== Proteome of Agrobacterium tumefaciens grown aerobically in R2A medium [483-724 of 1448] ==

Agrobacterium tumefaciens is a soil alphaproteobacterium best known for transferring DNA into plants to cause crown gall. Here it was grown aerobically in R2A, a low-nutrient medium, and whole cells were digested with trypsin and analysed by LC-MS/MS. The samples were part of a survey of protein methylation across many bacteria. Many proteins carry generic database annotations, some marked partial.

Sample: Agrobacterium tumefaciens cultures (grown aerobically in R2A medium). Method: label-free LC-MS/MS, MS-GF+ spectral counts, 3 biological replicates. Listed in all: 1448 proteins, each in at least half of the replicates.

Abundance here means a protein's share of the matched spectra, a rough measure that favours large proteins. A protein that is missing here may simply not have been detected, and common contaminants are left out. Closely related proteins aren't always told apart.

type VI secretion protein IcmF, partial (WP_020812309.1): 0.059%; glutathione ABC transporter ATP-binding protein, partial (WP_020810452.1): 0.059%; DNA-binding response regulator (WP_003505216.1): 0.059%; 1-deoxy-D-xylulose-5-phosphate synthase (WP_031233394.1): 0.059%; short-chain dehydrogenase (WP_003504515.1): 0.059%; 30S ribosomal protein S17 (WP_003495195.1): 0.059%; (2Fe-2S) ferredoxin (WP_003502527.1): 0.059%; membrane protein (WP_003502127.1): 0.059%; enoyl-CoA hydratase, partial (WP_020812874.1): 0.059%; amidohydrolase (WP_020813243.1): 0.059%; membrane protein (WP_020808520.1): 0.059%; multidrug transporter AcrB (WP_020812055.1): 0.059%; ABC transporter substrate-binding protein (WP_020809185.1): 0.059%; tol-pal system protein YbgF (WP_031233976.1): 0.059%; 1-(5-phosphoribosyl)-5-[(5-phosphoribosylamino)methylideneamino]imidazole-4-carboxamide isomerase (WP_020808746.1): 0.059%; ArsR family transcriptional regulator, partial (WP_020811574.1): 0.059%; DSBA oxidoreductase (WP_003508035.1): 0.059%; NADH-quinone oxidoreductase subunit I (WP_003502385.1): 0.059%; cyclohexadienyl dehydrogenase (WP_003509895.1): 0.059%; peptidase, partial (WP_020813229.1): 0.059%; oxidoreductase (WP_020811480.1): 0.059%; 2',3'-cyclic-nucleotide 2'-phosphodiesterase (WP_031233995.1): 0.057%; exodeoxyribonuclease III (WP_003505210.1): 0.057%.
amino acid ABC transporter (WP_003510308.1): 0.057%; DUF2312 domain-containing protein (WP_003506153.1): 0.057%; ABC transporter substrate-binding protein (WP_020808679.1): 0.057%; cell division protein FtsZ (WP_003521714.1): 0.057%; response regulator, partial (WP_031233918.1): 0.057%; hypothetical protein (WP_003505845.1): 0.057%; purine-nucleoside phosphorylase (WP_003524354.1): 0.057%; riboflavin synthase subunit alpha (WP_003502222.1): 0.057%; hypothetical protein, partial (WP_020813555.1): 0.057%; ABC transporter ATP-binding protein (WP_020811683.1): 0.057%; hydrolase (WP_003496252.1): 0.057%; adenylate kinase, partial (WP_020812523.1): 0.057%; hypothetical protein (WP_031233981.1): 0.057%; chloroperoxidase (WP_020812002.1): 0.057%; cupin (WP_020811088.1): 0.057%; N utilization substance protein B homolog (WP_031233803.1): 0.057%; allantoin catabolism protein (WP_020811346.1): 0.057%; ABC transporter ATP-binding protein (WP_004430053.1): 0.057%; dimethylglycine dehydrogenase, partial (WP_020809892.1): 0.056%; 2,5-didehydrogluconate reductase (WP_020813079.1): 0.055%; ClpV1 family T6SS ATPase, partial (WP_020812201.1): 0.055%; nitrate reductase (WP_003504697.1): 0.055%; anthranilate phosphoribosyltransferase (WP_020809137.1): 0.055%.
chemotaxis protein (WP_020808800.1): 0.055%; sodium:proton antiporter (WP_020809267.1): 0.055%; pyridoxal kinase (WP_003504045.1): 0.055%; hypothetical protein (WP_003509103.1): 0.055%; methylmalonyl-CoA mutase (WP_020812925.1): 0.055%; DeoR family transcriptional regulator (WP_003505873.1): 0.055%; haloacid dehalogenase (WP_031234240.1): 0.055%; ribonucleotide-diphosphate reductase subunit alpha, partial (WP_020808954.1): 0.055%; lysine decarboxylase (WP_031234218.1): 0.055%; ABC transporter ATP-binding protein (WP_004430059.1): 0.055%; iron transporter (WP_020812436.1): 0.055%; ornithine carbamoyltransferase (WP_003503550.1): 0.055%; bifunctional 3-demethylubiquinone 3-O-methyltransferase/2-octaprenyl-6-hydroxy phenol methylase (WP_003522555.1): 0.055%; sarcosine oxidase subunit beta (WP_003522141.1): 0.055%; 2-octaprenyl-6-methoxyphenyl hydroxylase (WP_020811741.1): 0.055%; ABC transporter ATP-binding protein (WP_003505886.1): 0.054%; multidrug ABC transporter ATP-binding protein (WP_020810890.1): 0.054%; aspartate aminotransferase family protein (WP_035262203.1): 0.053%; 4-hydroxy-3-methylbut-2-enyl diphosphate reductase (WP_020809076.1): 0.053%; bifunctional uridylyltransferase/uridylyl-removing protein (WP_020811925.1): 0.053%; amino acid ABC transporter ATP-binding protein (WP_020811659.1): 0.053%; N-acetyltransferase (WP_003522924.1): 0.053%; aspartyl/glutamyl-tRNA(Asn/Gln) amidotransferase subunit C (WP_003521472.1): 0.052%.
23S rRNA methyltransferase (WP_003503282.1): 0.052%; hypothetical protein (WP_003494829.1): 0.052%; NAD(P)-dependent oxidoreductase (WP_003499083.1): 0.052%; alpha-hydroxy-acid oxidizing enzyme (WP_003506000.1): 0.052%; hydantoinase (WP_020813270.1): 0.052%; helix-turn-helix transcriptional regulator (WP_003522758.1): 0.052%; catalase HPII (WP_031233230.1): 0.052%; histidinol-phosphate aminotransferase (WP_020809513.1): 0.051%; lactoylglutathione lyase (WP_020810846.1): 0.051%; malate synthase G (WP_020808751.1): 0.051%; FAD-binding protein (WP_020809864.1): 0.05%; membrane protein insertase YidC, partial (WP_020811289.1): 0.05%; NAD(P) transhydrogenase subunit beta (WP_003522629.1): 0.05%; hypothetical protein (WP_020808199.1): 0.05%; replicative DNA helicase, partial (WP_020810629.1): 0.05%; hypoxanthine phosphoribosyltransferase (WP_004445644.1): 0.05%; two-component system sensor histidine kinase/response regulator (WP_020812973.1): 0.05%; ferrochelatase (WP_020809344.1): 0.05%; bifunctional N-acetylglucosamine-1-phosphate uridyltransferase/glucosamine-1-phosphate acetyltransferase (WP_020809234.1): 0.05%; S-adenosylmethionine-dependent methyltransferase (WP_020811576.1): 0.05%; response regulator, partial (WP_020811596.1): 0.05%; membrane protein (WP_020809888.1): 0.05%; ABC transporter ATP-binding protein (WP_020812942.1): 0.05%.
metal ABC transporter substrate-binding protein (WP_004433407.1): 0.05%; pyridoxine 5'-phosphate synthase (WP_003507574.1): 0.048%; acetolactate synthase small subunit (WP_003513099.1): 0.048%; transcriptional regulator (WP_003503735.1): 0.048%; beta-hexosaminidase (WP_003509725.1): 0.048%; Zn-dependent oxidoreductase (WP_020808664.1): 0.048%; repressor LexA (WP_020810865.1): 0.048%; ATP phosphoribosyltransferase (WP_020812641.1): 0.048%; ribonuclease PH (WP_003503798.1): 0.048%; cytochrome C556 (WP_003509310.1): 0.048%; disulfide bond formation protein DsbD (WP_003509078.1): 0.048%; multidrug ABC transporter substrate-binding protein (WP_003502407.1): 0.048%; transcriptional regulator NrdR (WP_003496675.1): 0.048%; PAS domain-containing sensor histidine kinase (WP_020812625.1): 0.048%; non-canonical purine NTP pyrophosphatase (WP_003520089.1): 0.048%; hypothetical protein (WP_003521774.1): 0.048%; ABC transporter (WP_020809231.1): 0.048%; preprotein translocase subunit SecY, partial (WP_020812521.1): 0.048%; urea ABC transporter substrate-binding protein (WP_020808758.1): 0.048%; NADH-quinone oxidoreductase subunit B (WP_003521524.1): 0.048%; cytochrome ubiquinol oxidase subunit II (WP_031234366.1): 0.048%; ubiquinone biosynthesis protein UbiB (WP_020811191.1): 0.048%; histidine kinase, partial (WP_031234287.1): 0.048%.
6-phosphogluconolactonase (WP_020812896.1): 0.048%; aspartate ammonia-lyase (WP_031234564.1): 0.046%; ubiquinol-cytochrome c reductase iron-sulfur subunit, partial (WP_031233361.1): 0.046%; ribose ABC transporter substrate-binding protein (WP_003520222.1): 0.046%; MFS transporter (WP_031233713.1): 0.046%; glutamate--cysteine ligase (WP_020812666.1): 0.046%; deoxyguanosinetriphosphate triphosphohydrolase (WP_003509728.1): 0.046%; Rossman fold protein, TIGR00730 family (WP_020009519.1): 0.046%; 2-hydroxyhepta-2,4-diene-1,7-dioate isomerase (WP_031233959.1): 0.046%; hydantoinase (WP_020813273.1): 0.046%; hypothetical protein (WP_003502536.1): 0.046%; acyl-CoA dehydrogenase (WP_020808796.1): 0.046%; xylulokinase (WP_020812096.1): 0.046%; BMP family ABC transporter substrate-binding protein (WP_003523439.1): 0.046%; hypothetical protein (WP_020811301.1): 0.046%; ABC transporter permease (WP_020809180.1): 0.046%; pyruvate, phosphate dikinase (WP_020812861.1): 0.046%; molybdenum cofactor biosynthesis protein (WP_031234388.1): 0.046%; carboxynorspermidine decarboxylase (WP_003508756.1): 0.046%; DNA-binding response regulator (WP_003509815.1): 0.046%; sugar ABC transporter substrate-binding protein (WP_003502309.1): 0.046%; histidinol-phosphate transaminase (WP_020811200.1): 0.045%; aldo/keto reductase (WP_031234235.1): 0.044%.
acetyl-CoA carboxylase biotin carboxyl carrier protein subunit, partial (WP_020812606.1): 0.044%; L,D-transpeptidase (WP_003521204.1): 0.044%; succinyl-diaminopimelate desuccinylase (WP_020811937.1): 0.044%; sigma-54-dependent Fis family transcriptional regulator, partial (WP_020812290.1): 0.044%; 2-hydroxy-acid oxidase (WP_020812655.1): 0.044%; ABC transporter ATP-binding protein (WP_003522485.1): 0.044%; 4-hydroxy-tetrahydrodipicolinate reductase (WP_020812949.1): 0.044%; hypothetical protein, partial (WP_031233646.1): 0.044%; peroxiredoxin (WP_003510133.1): 0.044%; precorrin-4 C(11)-methyltransferase (WP_003505271.1): 0.044%; flagellar export protein FliJ (WP_003491821.1): 0.044%; sulfolactate dehydrogenase (WP_020810316.1): 0.044%; ABC transporter ATP-binding protein (WP_003523190.1): 0.044%; LysR family transcriptional regulator (WP_020810720.1): 0.044%; oxidoreductase (WP_020812889.1): 0.044%; arylesterase (WP_020812115.1): 0.044%; alkanal monooxygenase (WP_003508682.1): 0.044%; LysR family transcriptional regulator (WP_003506591.1): 0.044%; phosphomannomutase (WP_031234600.1): 0.044%; phosphonate metabolism protein PhnM (WP_003507308.1): 0.043%; 4-amino-4-deoxychorismate lyase (WP_020810689.1): 0.042%; D-2-hydroxyacid dehydrogenase (WP_020810754.1): 0.042%; pantetheine-phosphate adenylyltransferase (WP_020810243.1): 0.042%.
antibiotic biosynthesis monooxygenase (WP_003522597.1): 0.042%; hypothetical protein, partial (WP_020809749.1): 0.042%; hypothetical protein, partial (WP_031234314.1): 0.042%; histidine kinase (WP_031234091.1): 0.042%; ABC transporter substrate-binding protein (WP_020811485.1): 0.042%; amino acid permease (WP_020813436.1): 0.041%; D-ribose transporter ATP-binding protein (WP_020813282.1): 0.041%; phosphoribosylformylglycinamidine synthase I (WP_020810367.1): 0.041%; glutathione S-transferase (WP_003502128.1): 0.041%; hypothetical protein (WP_003502851.1): 0.041%; fumarylacetoacetase (WP_020809934.1): 0.041%; hypothetical protein (WP_020809936.1): 0.041%; two-component system response regulator (WP_003505397.1): 0.041%; chromosome segregation protein SMC (WP_020812859.1): 0.041%; guanine deaminase (WP_020809264.1): 0.041%; cytochrome c oxidase subunit II, partial (WP_020809079.1): 0.041%; guanylate kinase (WP_003502089.1): 0.041%; phosphoribosylformylglycinamidine cyclo-ligase (WP_020809929.1): 0.041%; imidazole glycerol phosphate synthase subunit HisH (WP_031233376.1): 0.041%; multidrug ABC transporter ATP-binding protein (WP_035264284.1): 0.04%; carbamoyl phosphate synthase small subunit, partial (WP_020809197.1): 0.04%; histidine phosphotransferase, partial (WP_020812027.1): 0.039%; peptide-binding protein (WP_031233675.1): 0.039%.
hypothetical protein (WP_049832321.1): 0.039%; UDP-N-acetylglucosamine--N-acetylmuramyl-(pentapeptide) pyrophosphoryl-undecaprenol N-acetylglucosamine transferase (WP_003522199.1): 0.039%; UDP-3-O-[3-hydroxymyristoyl] N-acetylglucosamine deacetylase (WP_003522208.1): 0.039%; DNA topoisomerase IV subunit B (WP_020809784.1): 0.039%; apolipoprotein A1/A4/E domain-containing protein, partial (WP_020809764.1): 0.039%; ribokinase (WP_003503729.1): 0.039%; ribulokinase (WP_020812314.1): 0.039%; phosphopantothenate synthase (WP_020811189.1): 0.039%; bifunctional demethylmenaquinone methyltransferase/2-methoxy-6-polyprenyl-1,4-benzoquinol methylase (WP_020811023.1): 0.039%; formyltetrahydrofolate deformylase (WP_004429922.1): 0.039%; DNA translocase FtsK (WP_020810585.1): 0.039%; ABC transporter substrate-binding protein (WP_020809294.1): 0.039%; nitroreductase (WP_020809324.1): 0.039%; sulfate adenylyltransferase (WP_020812869.1): 0.039%; 2-octaprenyl-6-methoxyphenyl hydroxylase (WP_020809230.1): 0.039%; precorrin-2 C(20)-methyltransferase (WP_003505277.1): 0.039%; hypothetical protein (WP_031233508.1): 0.039%; chain-length determining protein (WP_020810814.1): 0.039%; acetyl/propionyl-CoA carboxylase subuit alpha (WP_020812924.1): 0.039%; allophanate hydrolase (WP_020812596.1): 0.039%; heat-inducible transcriptional repressor HrcA (WP_020811203.1): 0.039%; nucleoside hydrolase (WP_020811940.1): 0.039%; Holliday junction DNA helicase RuvB (WP_003506226.1): 0.039%.
sugar ABC transporter ATP-binding protein (WP_020010456.1): 0.039%, seen in 2 of 3; histidinol-phosphate aminotransferase (WP_020809746.1): 0.039%; ribonucleotide-diphosphate reductase (WP_031234410.1): 0.038%, seen in 2 of 3; glycosyl transferase family 1 (WP_020812028.1): 0.037%; flagellin (WP_003503440.1): 0.037%; MarR family transcriptional regulator (WP_031234081.1): 0.037%; histidinol-phosphatase (WP_020810332.1): 0.037%; GTP-binding protein, partial (WP_020812284.1): 0.037%; alanine racemase (WP_020810634.1): 0.037%; inosine-5-monophosphate dehydrogenase (WP_003508059.1): 0.037%; lactate dehydrogenase (WP_020812054.1): 0.037%; trans-aconitate 2-methyltransferase (WP_020813098.1): 0.037%; methyltransferase (WP_003520115.1): 0.037%; pyrimidine 5'-nucleotidase (WP_003503702.1): 0.037%; hypothetical protein (WP_020812053.1): 0.037%; cob(I)alamin adenolsyltransferase/cobinamide ATP-dependent adenolsyltransferase (WP_031233710.1): 0.037%; serine acetyltransferase (WP_003502853.1): 0.037%; NADP-dependent aryl-alcohol dehydrogenase (WP_020812419.1): 0.037%; glucosamine--fructose-6-phosphate aminotransferase (WP_020809499.1): 0.037%; 3-isopropylmalate dehydratase large subunit (WP_031233626.1): 0.037%; hypothetical protein (WP_003503446.1): 0.037%; DNA-binding response regulator (WP_020809583.1): 0.037%; flagellar biosynthesis protein FlgM (WP_020809202.1): 0.037%.
X-Pro dipeptidase (WP_020809097.1): 0.037%; septum formation inhibitor MinC (WP_003506496.1): 0.037%; gamma-glutamyl-gamma-aminobutyrate hydrolase (WP_020813283.1): 0.037%; 2-keto-3-deoxy-L-rhamnonate aldolase (WP_003509969.1): 0.037%; peptidase S41, partial (WP_031234238.1): 0.037%; haloacid dehalogenase (WP_003509098.1): 0.037%; starch synthase (WP_020809757.1): 0.037%, seen in 2 of 3; flagellin (WP_020810651.1): 0.037%; peptide ABC transporter (WP_020813215.1): 0.037%; DEAD/DEAH box helicase (WP_031234142.1): 0.036%; tol-pal system-associated acyl-CoA thioesterase (WP_020812213.1): 0.035%; nucleoside hydrolase (WP_031233910.1): 0.035%.